Title: TG 18:3_36:5

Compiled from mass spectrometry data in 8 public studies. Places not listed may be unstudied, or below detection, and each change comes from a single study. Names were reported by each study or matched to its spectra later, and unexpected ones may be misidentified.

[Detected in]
- blood plasma (Homo sapiens)	3 studies
- liver (Mus musculus)	2 studies
- blood serum (Homo sapiens)	1 study
- umbilical cord blood plasma (Homo sapiens)	1 study
- liver tumor (Mus musculus)	1 study

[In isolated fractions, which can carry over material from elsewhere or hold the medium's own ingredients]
- SH-SY5Y cells, endolysosomes (Homo sapiens)	1 study

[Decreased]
- chronic 10% CCl4 vs olive oil control — liver of adult male mice — 3.7-fold (n=6)
- acute 1% CCl4 vs olive oil control — liver of adult male mice — 2.2-fold (n=6)
- acute 5% CCl4 vs olive oil control — liver of adult male mice — 1.9-fold (n=6)